Trypanosoma brucei Tb927.8.1870, Golgi/lysosome glycoprotein 1 [Tb927.8.1870:mRNA-p1]

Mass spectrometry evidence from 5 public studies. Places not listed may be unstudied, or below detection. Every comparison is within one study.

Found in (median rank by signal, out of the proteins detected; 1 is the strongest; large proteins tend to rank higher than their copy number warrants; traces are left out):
* bloodstream form: #90 of 3900 (1 study)
* cultured cells: #320 of 3700 (4 studies, 67 to 660)

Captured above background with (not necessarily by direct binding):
* CARP3-BirA* proximity labelling vs control [streptavidin pull-downs from Trypanosoma brucei bloodstream forms]: 2.1-fold (n=3)